GAS7 (Growth arrest-specific protein 7) in Homo sapiens [O60861]

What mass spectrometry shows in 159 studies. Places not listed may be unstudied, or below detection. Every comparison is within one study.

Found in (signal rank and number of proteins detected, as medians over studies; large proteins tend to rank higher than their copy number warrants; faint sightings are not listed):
• perirhinal cortex  #640 of 4900 (1 study)
• premotor cortex  #600 of 3700 (1 study)
• dorsolateral prefrontal cortex  #550 of 2800 (1 study)
• entorhinal cortex  #750 of 4800 (1 study)
• frontal cortex  #720 of 3700 (5 studies, 480 to 2000)
• MD55A3 cells  #1200 of 7700 (1 study)
• cerebellum  #940 of 3700 (5 studies, 570 to 1700)
• CA1 region of hippocampus  #1200 of 5300 (1 study)
• middle temporal gyrus  #960 of 3200 (1 study)
• hippocampus  #1100 of 4200 (3 studies, 870 to 1300)
• sensorimotor cortex  #990 of 3200 (1 study)
• cerebral cortex  #1300 of 5500 (5 studies, 770 to 1400)
• WM239A cells  #1700 of 7200 (1 study)
• monocytes  #1300 of 3900 (1 study)
• skin mast cells  #1100 of 2900 (1 study)
• prefrontal cortex  #850 of 1600 (3 studies, 500 to 1100)
• occipital cortex  #1400 of 3800 (1 study)
• adipose tissue mast cells  #1200 of 3000 (1 study)
• motor cortex  #1300 of 3000 (1 study)
• hippocampal graft (Homo sapiens with Mus musculus)  #2000 of 7600 (1 study)
• monocyte-derived macrophages  #1800 of 5700 (5 studies, 1500 to 2900)
• cerebellar cortex  #910 of 1500 (1 study)
• parietal cortex  #1500 of 3700 (1 study)
• glioblastoma tumor  #1400 of 3100 (1 study)
• temporal cortex  #1800 of 4800 (2 studies, 1700 to 1800)
• cortical organoids  #2000 of 6100 (1 study)
• dentate gyrus  #1900 of 4900 (1 study)
• mitral valve  #1500 of 3000 (1 study)
• white matter  #1500 of 3100 (4 studies, 680 to 1800)
• high-grade glioma  #1900 of 4600 (1 study)
• brain  #1900 of 4700 (5 studies, 360 to 2900)
• 451Lu cells  #1800 of 4000 (1 study)
• amygdala  #1200 of 1700 (1 study)
• macrophages  #1800 of 3900 (1 study)
• midbrain organoids  #2400 of 6300 (1 study)
• synovial membrane  #2500 of 7000 (1 study)
• OCI cells  #1700 of 2900 (1 study)
• olfactory bulb  #1600 of 2700 (1 study)
• GSC456 glioblastoma stem cells  #2600 of 7000 (1 study)
• neutrophils  #1700 of 2800 (4 studies, 950 to 3200)
• SK-MEL-2 cells  #2900 of 8000 (1 study)
• SK-MEL-28 cells  #3400 of 11000 (1 study)
• iPSC-derived macrophages  #2400 of 5300 (3 studies, 1600 to 3300)
• circulating osteoprogenitor cells  #1800 of 2900 (1 study)
• diffuse intrinsic pontine glioma cells  #2100 of 3800 (1 study)
• Purkinje cells  #1900 of 3400 (1 study)
• temporal lobe  #2100 of 3800 (1 study)
• melanoma  #2900 of 7400 (2 studies, 2100 to 3700)
• low-density neutrophils  #2000 of 3200 (1 study)
• substantia nigra  #2400 of 5000 (2 studies, 2200 to 2700)
• stratum corneum  #2100 of 3500 (1 study)
• iPSC-derived cortical neurons  #2400 of 4600 (1 study)
• iPSC-derived cardiomyocytes  #3400 of 8500 (2 studies, 3000 to 3800)
• thoracic aorta  #3000 of 6800 (1 study)
• U1 cells (Homo sapiens with Human immunodeficiency virus 1)  #3000 of 6400 (1 study)
• aortic valve  #2400 of 3800 (1 study)
• RPMI 8226 cells  #2700 of 4900 (1 study)
• right atrium  #2800 of 5200 (2 studies, 2300 to 3200)
• iPSC-derived microglia  #3100 of 6500 (3 studies, 1900 to 4200)
• pleura  #2900 of 5500 (1 study)
• naive pluripotent stem cells  #2600 of 4300 (1 study)
• anterior lens capsule  #3000 of 5500 (1 study)
• lentoid bodies  #3800 of 8700 (1 study)
• MOLT-4 cells  #3100 of 5600 (2 studies, 3000 to 3200)
• blood neutrophils  #2900 of 4800 (2 studies, 2700 to 3000)
• peripheral blood mononuclear cells  #3500 of 6600 (1 study)
• U937 cells  #3300 of 5800 (5 studies, 2400 to 4400)
• lung  #4200 of 9800 (2 studies, 3600 to 4900)
• T-ALL cells  #3700 of 7500 (1 study)
• THP-1 macrophages  #3400 of 6300 (2 studies, 2400 to 4500)
• NB4 cells  #2700 of 3800 (1 study)
• MOLM-13 cells  #3400 of 5800 (1 study)
• cerebral organoids  #3900 of 7500 (3 studies, 3900 to 5100)
• choroid plexus organoids  #3600 of 6300 (1 study)
• ARPE-19 cells  #4200 of 8300 (1 study)
• OCI-AML3 cells  #3700 of 6000 (1 study)
• JeKo-1 cells  #3600 of 5500 (1 study)
• left atrium  #3500 of 5300 (1 study)
• LGG275 astrocytoma cells  #3500 of 5300 (1 study)
• microglia  #4200 of 7200 (1 study)
• pancreatic tumor  #4500 of 8200 (2 studies, 4400 to 4600)
• Jurkat cells  #4300 of 7500 (5 studies, 3400 to 5000)
• A375 cells  #4100 of 6800 (4 studies, 2800 to 4700)
• pelvis bone marrow  #3800 of 5500 (1 study)
• articular chondrocytes  #4400 of 7200 (1 study)
• DAOY cells  #4500 of 7000 (1 study)
• THP-1 macrophages (Homo sapiens with Vaccinia virus)  #4600 of 7200 (1 study)
• embryoid bodies  #5200 of 8900 (1 study)
• MelJuSo cells  #4600 of 6700 (1 study)
• trophectoderm-like cells  #5300 of 8600 (1 study)
• NALM-6 cells  #5300 of 8100 (1 study)
• mesenchymal stem cells  #5200 of 7500 (1 study)
• MV4-11 cells  #5100 of 7400 (1 study)
• HEK293 cells  #6300 of 11000 (1 study)
• SK-MEL-147 cells  #5400 of 8000 (1 study)
• leukemic stem/progenitor cells  #5500 of 7800 (1 study)
• colorectal tumor  #6500 of 10000 (1 study)

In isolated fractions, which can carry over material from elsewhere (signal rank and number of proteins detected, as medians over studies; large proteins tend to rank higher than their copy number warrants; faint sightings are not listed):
• white matter, extracellular vesicles  #630 of 3500 (1 study)
• spinal cord, synaptoneurosomes  #880 of 5500 (1 study)
• cerebral cortex, microvessels  #1000 of 6100 (1 study)
• Jurkat cells, extracellular vesicles  #1200 of 4600 (1 study)
• brain white matter, myelin  #1200 of 4600 (1 study)
• retina, lysis buffer extract  #1300 of 4400 (1 study)
• cerebral cortex, synaptoneurosomes  #1500 of 5400 (1 study)
• angular gyrus, sarkosyl-insoluble fraction  #2200 of 7500 (1 study)

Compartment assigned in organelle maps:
• plasma membrane (UniProt gives cytoplasm)  THP-1 cells, iNeurons

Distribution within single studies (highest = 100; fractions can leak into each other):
• skin cancer cell lines 100, haematopoietic and lymphoid cancer cell lines 42, central nervous system cancer cell lines 13, liver cancer cell lines 12, down to pleura cancer cell lines 1
• HCC1569 cells 100, BT-549 cells 9, HCC1937 cells 9, HCC1954 cells 7, down to MCF7 cells 5
• KOPN-8 cells 100, CCRF-CEM cells 61, Kasumi-10 cells 59, 380 cells 58, down to ALL-PO cells 14
• SK-MEL-2 cells 100, Jurkat cells 67, SK-MEL-147 cells 21

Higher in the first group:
• human acute myeloid leukaemia cells | TGS1 knockdown vs control shRNA | 1.7-fold (n=3)
• primary B cells isolated from human peripheral blood and cultured | EBV infection (2 days) vs uninfected | 1.8-fold (n=3)
• primary B cells isolated from human peripheral blood and cultured | EBV infection (4 days) vs uninfected | 1.9-fold (n=3)
• primary B cells isolated from human peripheral blood and cultured | EBV infection (7 days) vs uninfected | 3.1-fold (n=3)
• primary B cells isolated from human peripheral blood and cultured | EBV infection (14 days) vs uninfected | 3.9-fold (n=3)
• primary B cells isolated from human peripheral blood and cultured | EBV infection (28 days) vs uninfected | 2.5-fold (n=3)
• 10-week cortical organoids differentiated from human induced pluripotent stem cells vs human induced pluripotent stem cells (UCLiOO017-A-1 line) | cortical organoids (IDMA medium) vs undifferentiated iPSCs | quantified only in IDMA organoid (n=3)
• embryoid bodies differentiated from human HS980 embryonic stem cells vs human HS980 embryonic stem cells | embryoid body differentiation vs undifferentiated stem cells | 2.6-fold (n=3)
• human fibroblast cells | Sendai virus (8 h) vs uninfected | 1.4-fold (n=2)
• human HFFF-TERT fibroblasts | MG132 (from 2 h after infection) vs no MG132, in vaccinia virus infection at 12 h | 1.3-fold (n=3)
• induced hepatocytes differentiated from human iPSCs in culture vs human induced pluripotent stem cells | induced hepatocytes vs iPSCs, both control | quantified only in iHep control (n=5)
• human iPSC-derived microglia-like cells | 1000 nM PTN vs untreated | 1.6-fold (n=4)
• human K029A melanoma cells | chronic BRAF-inhibitor resistant vs parental, both DMSO-treated | 1.9-fold (n=3)
• liver tissue of adults | autoimmune hepatitis vs metabolic dysfunction-associated steatotic liver disease | 1.8-fold (n=15)
• extracellular vesicles secreted by human MOLM-14 acute myeloid leukemia cells | 100 nM crenolanib vs DMSO control | 1.5-fold (n=3)
• extracellular vesicles secreted by human MOLM-14 acute myeloid leukemia cells | 10 nM crenolanib plus 50 nM HPI-1 vs DMSO control | 1.8-fold (n=3)
• primary human monocyte-derived macrophages differentiated in vitro from blood CD14+ monocytes | M2a (M-CSF, then IL-4 and IL-13) vs M1 (GM-CSF, then LPS and IFN-γ) | quantified only in M2a (n=4)
• primary human monocyte-derived macrophages differentiated in vitro from blood CD14+ monocytes | M2c (M-CSF, then IL-10) vs M1 (GM-CSF, then LPS and IFN-γ) | quantified only in M2c (n=4)
• human induced pluripotent stem cell-derived retinal pigment epithelium monolayers | 48 h after enzymatic dissociation vs undissociated monolayer | 1.4-fold (n=3)
• human SEM B-cell acute lymphoblastic leukemia cells carrying an auxin-inducible degron on CTCF | CTCF degradation by IAA (48 h) vs untreated | 1.4-fold (n=3)
• intact dorsal forebrain-enriched telencephalic organoids grown from human H9 embryonic stem cells | day 60 vs day 40 | 1.4-fold (n=3)
• intact dorsal forebrain-enriched telencephalic organoids grown from human H9 embryonic stem cells | day 90 vs day 60 | 1.9-fold (n=3)
• human U1 promonocytic cells latently infected with HIV-1 | DON vs untreated | 1.4-fold (n=3)
• human U937 promonocytic cells | prostratin vs untreated | 1.4-fold (n=3)

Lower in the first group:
• human A375 melanoma cells | riboflavin-deficient vs 1 µM riboflavin medium, 144 h | 1.7-fold (n=5)
• brain microvessels isolated from post-mortem human cortex | development group (neonates and infants) vs children and adults | 3.8-fold (n=10)
• laser-capture microdissected dentate gyrus of human hippocampus | semantic dementia vs non-demented controls | 1.9-fold (n=15)
• frontal cortex tissue homogenates from human donors | cerebral amyloid angiopathy vs non-demented controls (Braak 0-3) | 1.5-fold (n=5)
• small extracellular vesicles from the supernatant of human iPSC-derived astrocytes | TNFα and IL-1β stimulation (14 days) vs unstimulated | 3.5-fold (n=5)
• in vitro polarized macrophages derived from blood monocytes of healthy donors | M1 polarization (LPS + IFN-gamma) vs M2 polarization (IL-4 + IL-13) | 5.3-fold (n=3)
• human OCI-Ly18 diffuse large B cell lymphoma cells | DOT1L inhibitor plus EZH2 inhibitor vs DMSO | 1.6-fold (n=4)
• human ReNcell neural stem cells differentiated into neurons | day 18 vs day 0 of neuronal induction, 2D culture | 1.5-fold (n=2)
• human ReNcell neural stem cells differentiated into neurons | day 18 vs day 0 of neuronal induction, 3D culture | 1.5-fold (n=2)
• in vitro differentiated human SGBS adipocytes | 10 µM TCBPS vs DMSO (8 days) | quantified only in DMSO 8 days (n=4)
• human SU-DHL-6 diffuse large B cell lymphoma cells | EZH2 inhibitor vs DMSO | 1.5-fold (n=4)
• human SU-DHL-6 diffuse large B cell lymphoma cells | DOT1L inhibitor plus EZH2 inhibitor vs DMSO | 2-fold (n=4)
• patient-derived SU-DIPGXIII diffuse midline glioma cells | FB23-2 (8 µM, 24 h) vs DMSO | quantified only in DMSO control (n=3)
• human UM-Chor1 chordoma cells expressing Cas9 | TBXT-inhibiting DARPin D4 vs control DARPin E3_5, both with non-targeting sgRNA | 3.9-fold (n=3)
• human UM-Chor1 chordoma cells expressing Cas9 | TBXT-inhibiting DARPin D4 vs control DARPin E3_5, both with IGFBP3 knockout | 7.8-fold (n=3)
• laser-microdissected formalin-fixed post-mortem human brain tissue | MS chronic inactive lesion vs control white matter | 4.4-fold (n=3)

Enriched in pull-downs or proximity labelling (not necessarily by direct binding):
• biotinylated DNA pull-downs from nuclear extracts of human glioblastoma stem cells | IQGAP3 promoter region 1 DNA pull-down vs control pull-down | quantified only in promoter region 1 (n=2)
• biotinylated DNA pull-downs from nuclear extracts of human glioblastoma stem cells | IQGAP3 promoter region 2 DNA pull-down vs control pull-down | quantified only in promoter region 2 (n=2)
• streptavidin pull-downs of biotinylated proteins from human Jurkat T cells | Kv1.3-TurboID fusion pull-down vs non-TurboID control pull-down | quantified only in Kv1.3-TurboID (n=3)

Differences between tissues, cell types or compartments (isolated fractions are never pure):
• cortical brain tissue of healthy adult humans | isolated cerebral vessels vs bulk cortical tissue | 3-fold lower (n=4)
• extracellular vesicles from conditioned medium of human Jurkat cells | 30,000 g pellet vs 10,000 g pellet | 2.1-fold higher (n=3)
• extracellular vesicles from conditioned medium of human Jurkat cells | 100,000 g pellet vs 10,000 g pellet | 5.9-fold higher (n=3)

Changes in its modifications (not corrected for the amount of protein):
• S117 phosphorylation (O60861): primary human monocyte-derived macrophages differentiated in vitro from blood CD14+ monocytes | M2a (M-CSF, then IL-4 and IL-13) vs M1 (GM-CSF, then LPS and IFN-γ) | 5.3-fold higher (n=4)
• S117 phosphorylation (O60861): differentiated human SGBS adipocytes at day 12 | 2 µM rosiglitazone vs solvent control | quantified only in solvent (n=4)
• S117 phosphorylation (O60861): differentiated human SGBS adipocytes at day 12 vs human SGBS preadipocytes | differentiated adipocytes (solvent) vs preadipocytes | quantified only in solvent (n=4)